MSMEG_4470 – ABC transporter, Mycolicibacterium smegmatis

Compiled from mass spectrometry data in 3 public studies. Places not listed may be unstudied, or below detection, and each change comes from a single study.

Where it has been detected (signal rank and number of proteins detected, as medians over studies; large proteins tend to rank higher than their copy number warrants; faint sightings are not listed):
- cultured cells [#1900 of 3600 (3 studies, 1500 to 2500)]

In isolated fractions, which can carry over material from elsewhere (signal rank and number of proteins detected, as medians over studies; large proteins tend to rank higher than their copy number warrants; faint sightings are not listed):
- cultured cells, ribosomes [#540 of 3100 (1 study)]

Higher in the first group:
- Mycolicibacterium smegmatis MC2 155 cultures grown in 7H9 medium; heat shock 45 °C for 3 h vs 37 °C, wild type: 1.6-fold (n=3)